# sufB, FeS cluster assembly protein SufB in Nitrososphaera viennensis

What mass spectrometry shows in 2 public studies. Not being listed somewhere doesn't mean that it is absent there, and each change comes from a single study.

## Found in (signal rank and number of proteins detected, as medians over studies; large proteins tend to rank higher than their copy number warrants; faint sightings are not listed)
• cultured cells — rank 380 of 1100 (2 studies, 260 to 500)

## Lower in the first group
• Nitrososphaera viennensis strain EN76 cultures; 0.1 mM vs 2 mM inorganic carbon, with catalase: 3.3x (n=9)
• Nitrososphaera viennensis strain EN76 cultures; 0 mM vs 0.25 mM inorganic carbon, with pyruvate: 2.6x (n=5)
• Nitrososphaera viennensis strain EN76 cultures; 0.1 mM vs 0.25 mM inorganic carbon, with pyruvate: 2.9x (n=5)